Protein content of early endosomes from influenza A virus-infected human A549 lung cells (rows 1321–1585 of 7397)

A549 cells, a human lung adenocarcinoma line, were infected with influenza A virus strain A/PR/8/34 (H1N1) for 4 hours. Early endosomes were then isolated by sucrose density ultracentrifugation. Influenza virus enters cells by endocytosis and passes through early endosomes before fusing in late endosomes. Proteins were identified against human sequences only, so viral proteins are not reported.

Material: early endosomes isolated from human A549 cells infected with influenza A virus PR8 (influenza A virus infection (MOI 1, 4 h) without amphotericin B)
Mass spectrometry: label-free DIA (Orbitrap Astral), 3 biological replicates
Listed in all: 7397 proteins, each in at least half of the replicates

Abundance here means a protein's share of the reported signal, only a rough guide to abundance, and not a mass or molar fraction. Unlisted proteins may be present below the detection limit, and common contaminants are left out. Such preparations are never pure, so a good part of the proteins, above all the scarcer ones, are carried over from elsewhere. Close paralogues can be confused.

rank	gene_name	abundance (ppm)	found_in	known_location
1321	RHOF	110	3/3	cell membrane and cytoplasm
1322	NECTIN3	110	3/3	cell membrane and postsynaptic cell membrane
1323	H2BC12L	110	3/3	nucleus and chromosome
1324	CCT5	110	3/3	cytoplasm and cytoskeleton
1325	CNPY3	110	3/3	endoplasmic reticulum
1326	TGOLN2	110	3/3	cell membrane and Golgi
1327	HSPA2	110	3/3	cytoplasm and cytoskeleton
1328	PDAP1	110	3/3	
1329	PRRC1	110	3/3	Golgi and cytoplasm
1330	CD58	110	3/3	cell membrane
1331	LSR	110	3/3	cell membrane and cell junction
1332	LYPLA1	110	3/3	cytoplasm and cell membrane
1333	RRM1	110	3/3	cytoplasm
1334	ARL5B	110	3/3	
1335	MPP1	110	3/3	cell membrane and cell projection
1336	DNASE1L1	110	3/3	endoplasmic reticulum
1337	PSMB3	110	3/3	cytoplasm and nucleus
1338	HDLBP	110	3/3	cytoplasm and nucleus
1339	MAGT1	110	3/3	cell membrane and endoplasmic reticulum
1340	TMEM104	110	3/3	membrane
1341	ME1	110	3/3	cytoplasm
1342	P4HA2	110	3/3	endoplasmic reticulum
1343	KIAA1671	110	3/3	
1344	NCOA4	110	3/3	cytoplasmic vesicle and autophagosome
1345	SRSF3	110	3/3	nucleus and cytoplasm
1346	UBE2M	110	3/3	
1347	EMC2	110	3/3	endoplasmic reticulum
1348	ULBP3	110	3/3	cell membrane
1349	TOMM70	110	3/3	mitochondrion
1350	RUFY2	110	3/3	nucleus
1351	PALM	110	3/3	cell membrane and cell projection
1352	FERMT2	110	3/3	cytoplasm and cell cortex
1353	RAB12	110	3/3	recycling endosome membrane and lysosome
1354	TMEM50A	110	3/3	membrane
1355	TXNL1	110	3/3	cytoplasm and nucleus
1356	LAMTOR3	110	3/3	late endosome membrane
1357	PTPN1	110	3/3	endoplasmic reticulum
1358	PYGB	110	3/3	
1359	IAH1	110	3/3	
1360	SNX30	110	3/3	early endosome membrane
1361	ENAH	110	3/3	cytoplasm and cytoskeleton
1362	RPAP3	110	3/3	
1363	Q9UEI6	110	3/3	
1364	RARS1	110	3/3	cytoplasm and cytosol
1365	PSMA5	110	3/3	cytoplasm and nucleus
1366	PALM2AKAP2	110	3/3	apical cell membrane
1367	CCNYL1	110	3/3	cell membrane
1368	HPGD	110	3/3	cytoplasm
1369	COPG2	110	3/3	cytoplasm and cytosol
1370	PIK3C2A	110	3/3	cell membrane and cytoplasmic vesicle
1371	FAM120A	110	3/3	cytoplasm and cell membrane
1372	CSNK2B	110	3/3	nucleus
1373	GCLM	110	3/3	
1374	RAB6B	110	3/3	Golgi and endoplasmic reticulum
1375	PLEKHA6	110	3/3	
1376	FARP2	110	3/3	
1377	SYTL4	110	3/3	membrane and cell membrane
1378	CPM	110	3/3	cell membrane
1379	PLEKHH3	110	3/3	
1380	CNN3	110	3/3	
1381	RNF213	110	3/3	cytoplasm and cytosol
1382	GABRB3	110	3/3	postsynaptic cell membrane and cell membrane
1383	CLN6	110	3/3	endoplasmic reticulum
1384	NPM1	110	3/3	nucleus and nucleolus
1385	TRANK1	110	3/3	
1386	KANK2	110	3/3	cytoplasm and mitochondrion
1387	TLCD4	110	3/3	membrane
1388	PPM1G	100	3/3	cytoplasm and membrane
1389	ELAVL1	100	3/3	cytoplasm and nucleus
1390	ENPP4	100	3/3	cell membrane
1391	PDLIM7	100	3/3	cytoplasm and cytoskeleton
1392	IDE	100	3/3	cytoplasm and cytosol
1393	EIF2S2	100	3/3	cytoplasm and cytosol
1394	PIP4P1	100	3/3	late endosome membrane and lysosome
1395	MANF	100	3/3	secreted and endoplasmic reticulum
1396	STAT1	100	3/3	cytoplasm and nucleus
1397	BCL2L12	100	3/3	
1398	SLC22A5	100	3/3	cell membrane and apical cell membrane
1399	SGMS1	100	3/3	Golgi
1400	HPCAL1	100	3/3	membrane
1401	FUCA2	100	3/3	secreted
1402	PSMB6	100	3/3	cytoplasm and nucleus
1403	OSTM1	100	3/3	lysosome
1404	MYH10	100	3/3	cell projection and lamellipodium
1405	B3KNG6	100	3/3	
1406	MT-CO2	100	3/3	mitochondrion
1407	ALDH7A1	100	3/3	cytoplasm and cytosol
1408	DIABLO	100	3/3	mitochondrion and cytoplasm
1409	CAP1	100	3/3	cell membrane
1410	U2AF1	100	3/3	nucleus
1411	SRM	100	3/3	
1412	GALC	100	3/3	lysosome
1413	MAP4K4	100	3/3	cytoplasm
1414	ILF2	100	3/3	nucleus and nucleolus
1415	SNRPD1	100	3/3	cytoplasm and cytosol
1416	DHX15	100	3/3	nucleus and nucleolus
1417	STEAP1	100	3/3	endosome membrane and cell membrane
1418	CD99	100	3/3	membrane
1419	PFAS	100	3/3	cytoplasm
1420	ADSL	100	3/3	
1421	CHMP2A	100	3/3	late endosome membrane and nucleus
1422	PFDN1	100	3/3	
1423	COL4A2	100	3/3	secreted and extracellular space
1424	SUPT16H	100	3/3	nucleus and chromosome
1425	SYNCRIP	100	3/3	cytoplasm and microsome
1426	CHLSN	100	3/3	secreted
1427	EMC3	100	3/3	endoplasmic reticulum
1428	AGPAT3	100	3/3	endoplasmic reticulum and nucleus
1429	YARS1	100	3/3	cytoplasm and nucleus
1430	PLSCR1	100	3/3	cell membrane and nucleus
1431	TSPAN8	100	3/3	cell membrane
1432	RB1CC1	100	3/3	nucleus and cytoplasm
1433	SERINC1	100	3/3	endoplasmic reticulum
1434	MPRIP	100	3/3	cytoplasm and cytoskeleton
1435	VPS13C	100	3/3	mitochondrion and lipid droplet
1436	TP53I11	100	3/3	membrane
1437	ITPR3	100	3/3	endoplasmic reticulum and cytoplasmic vesicle
1438	ARPC1A	100	3/3	cytoplasm and cytoskeleton
1439	SAR1A	100	3/3	endoplasmic reticulum and Golgi
1440	TRIM14	100	3/3	mitochondrion and cytoplasmic vesicle
1441	YIPF3	100	3/3	cell membrane and cytoplasm
1442	ANXA3	99	3/3	
1443	TUSC3	99	3/3	endoplasmic reticulum
1444	SYNGR1	99	3/3	cytoplasmic vesicle and secretory vesicle
1445	SEC23IP	99	3/3	cytoplasmic vesicle and copii-coated vesicle membrane
1446	RAB27A	99	3/3	membrane and melanosome
1447	PSME1	99	3/3	
1448	ATP5PD	99	3/3	mitochondrion
1449	TGFBR1	99	3/3	cell membrane and cell junction
1450	RTCB	99	3/3	nucleus and cytoplasm
1451	FUBP1	99	3/3	nucleus
1452	SERPINE1	99	3/3	secreted
1453	DOCK9	99	3/3	endomembrane system
1454	CAD	98	3/3	cytoplasm and nucleus
1455	ARPC5L	98	3/3	cytoplasm and cytoskeleton
1456	CD47	98	3/3	cell membrane
1457	GPRC5B	98	3/3	cell membrane and cytoplasmic vesicle membrane
1458	AKAP12	98	3/3	cytoplasm and cell cortex
1459	LGALS3	98	3/3	cytoplasm and nucleus
1460	COL1A1	98	3/3	secreted and extracellular space
1461	MID1	98	3/3	cytoplasm and cytoskeleton
1462	PTGES	98	3/3	membrane and cytoplasm
1463	PCBP2	98	3/3	nucleus and cytoplasm
1464	TAX1BP3	98	3/3	cytoplasm and nucleus
1465	EPB41	98	3/3	cytoplasm and cytoskeleton
1466	CBR1	98	3/3	cytoplasm
1467	SAR1B	97	3/3	endoplasmic reticulum and Golgi
1468	CIT	97	3/3	cytoplasm
1469	BAG3	97	3/3	nucleus and cytoplasm
1470	SNX12	97	3/3	membrane
1471	ACSL1	97	3/3	mitochondrion and peroxisome
1472	PHGDH	97	3/3	
1473	DYNC1I2	97	3/3	cytoplasm and cytoskeleton
1474	EFTUD2	97	3/3	nucleus
1475	IQGAP2	97	3/3	
1476	CEMIP	97	3/3	nucleus and cytoplasm
1477	VTA1	97	3/3	cytoplasm and endosome membrane
1478	FN1	97	3/3	secreted and extracellular space
1479	GYG1	97	3/3	cytoplasm and nucleus
1480	CDC42BPB	97	3/3	cytoplasm and cell membrane
1481	FAM234A	96	3/3	membrane
1482	SRP9	96	3/3	cytoplasm
1483	S100A13	96	3/3	cytoplasm and secreted
1484	SNX2	96	3/3	early endosome membrane and cell projection
1485	GPR107	96	3/3	cell membrane and Golgi
1486	EIF3B	96	3/3	cytoplasm and stress granule
1487	PSMD2	96	3/3	
1488	SEC16A	96	3/3	endoplasmic reticulum and Golgi
1489	SLC30A7	96	3/3	Golgi and cytoplasmic vesicle
1490	SLC26A2	96	3/3	cell membrane and apical cell membrane
1491	USP9X	96	3/3	cytoplasm and cytosol
1492	QSOX1	95	3/3	Golgi and secreted
1493	CNOT1	95	3/3	cytoplasm and p-body
1494	CORO1B	95	3/3	cytoplasm and cytoskeleton
1495	IPO7	95	3/3	cytoplasm and nucleus
1496	PDCD11	95	3/3	nucleus and nucleolus
1497	GALNT4	95	3/3	Golgi
1498	MACROH2A1	95	3/3	nucleus and chromosome
1499	GMPS	95	3/3	cytoplasm and cytosol
1500	SLC39A14	95	3/3	cell membrane and apical cell membrane
1501	TUBG1	94	3/3	cytoplasm and cytoskeleton
1502	ARSA	94	3/3	endoplasmic reticulum and lysosome
1503	EMG1	94	3/3	nucleus and nucleolus
1504	PTGR1	94	3/3	cytoplasm
1505	NOMO1	94	3/3	endoplasmic reticulum
1506	LPCAT1	94	3/3	endoplasmic reticulum and Golgi
1507	BZW1	94	3/3	
1508	DPP3	94	3/3	cytoplasm and cytosol
1509	PDZD8	94	3/3	endoplasmic reticulum
1510	RAB4A	94	3/3	membrane and cytoplasm
1511	IFITM2	94	3/3	cell membrane and lysosome
1512	UBE2N	94	3/3	nucleus and cytoplasm
1513	SRSF6	94	3/3	nucleus
1514	TMEM38B	94	3/3	endoplasmic reticulum
1515	SEL1L	94	3/3	endoplasmic reticulum
1516	SNRPB	94	3/3	cytoplasm and cytosol
1517	PGAM1	94	3/3	
1518	CRYZ	94	3/3	cytoplasm
1519	SPINT2	94	3/3	cell membrane and cytoplasm
1520	FDXR	93	3/3	mitochondrion
1521	SYT1	93	3/3	cytoplasmic vesicle and secretory vesicle membrane
1522	TBL2	93	3/3	
1523	JAGN1	93	3/3	endoplasmic reticulum
1524	LRP12	93	3/3	membrane and coated pit
1525	CHPF2	93	3/3	Golgi
1526	GPAT3	93	3/3	endoplasmic reticulum
1527	PIN4	93	3/3	nucleus and nucleolus
1528	FGFR1	93	3/3	cell membrane and nucleus
1529	PRDX5	93	3/3	mitochondrion and cytoplasm
1530	GART	93	3/3	
1531	ABCG2	93	3/3	cell membrane and apical cell membrane
1532	DNAJB11	93	3/3	endoplasmic reticulum
1533	RAD23B	92	3/3	nucleus and cytoplasm
1534	PSMD13	92	3/3	
1535	PDLIM1	92	3/3	cytoplasm and cytoskeleton
1536	EIF1AY/EIF1AX	92	3/3	cytoplasm
1537	FKRP	92	3/3	Golgi and secreted
1538	STMN1	92	3/3	cytoplasm and cytoskeleton
1539	BAG2	92	3/3	
1540	GPAA1	92	3/3	endoplasmic reticulum
1541	TMUB1	92	3/3	membrane and postsynaptic cell membrane
1542	GRB2	92	3/3	nucleus and cytoplasm
1543	LMBRD1	91	3/3	endoplasmic reticulum and lysosome
1544	PLXND1	91	3/3	cell membrane and cell projection
1545	ABCA3	91	3/3	endosome and multivesicular body membrane
1546	HGS	91	3/3	cytoplasm and early endosome membrane
1547	RFLNB	91	2/3	cytoplasm and cytoskeleton
1548	DNAJC1	91	3/3	endoplasmic reticulum and nucleus
1549	UBA1	91	3/3	cytoplasm and mitochondrion
1550	SLC30A6	91	3/3	Golgi
1551	ARSB	91	3/3	lysosome and cell surface
1552	ARL13B	91	3/3	cell projection and cilium membrane
1553	GORASP1	91	3/3	Golgi and endoplasmic reticulum
1554	COPB1	90	3/3	cytoplasm and Golgi
1555	SF3B1	90	3/3	nucleus
1556	EIF3D	90	3/3	cytoplasm
1557	ECH1	90	3/3	mitochondrion and peroxisome
1558	TMF1	90	3/3	cytoplasm and nucleus
1559	KCNN4	90	3/3	cell membrane and cell projection
1560	SMC2	90	3/3	nucleus and cytoplasm
1561	SIPA1	90	3/3	nucleus and cytoplasm
1562	SCN1B	90	3/3	cell membrane and perikaryon
1563	DLST	90	3/3	mitochondrion and nucleus
1564	TMX2	90	3/3	endoplasmic reticulum and mitochondrion
1565	CLN3	90	3/3	lysosome and late endosome
1566	TPCN1	90	3/3	lysosome and endosome membrane
1567	OLA1	90	3/3	cytoplasm and nucleus
1568	EI24	90	3/3	nucleus and cytoplasm
1569	H1-5	90	3/3	nucleus and chromosome
1570	RAB3A	89	3/3	cytoplasm and cytosol
1571	TOM1L1	89	3/3	Golgi and endosome membrane
1572	ARAF	89	3/3	
1573	RDH14	89	3/3	
1574	NBR1	89	3/3	cytoplasm and cytoplasmic vesicle
1575	SQOR	89	3/3	mitochondrion
1576	BAD	89	3/3	mitochondrion and cytoplasm
1577	TNFRSF10D	89	3/3	membrane
1578	JPT2	89	3/3	cytoplasm and nucleus
1579	C11orf98	89	3/3	
1580	GARS1	88	3/3	cytoplasm and cell projection
1581	SKP1	88	3/3	
1582	NSFL1C	88	3/3	nucleus and Golgi
1583	EVA1C	88	3/3	membrane
1584	RUFY1	88	3/3	early endosome membrane
1585	SMU1	88	3/3	cytoplasm and nucleus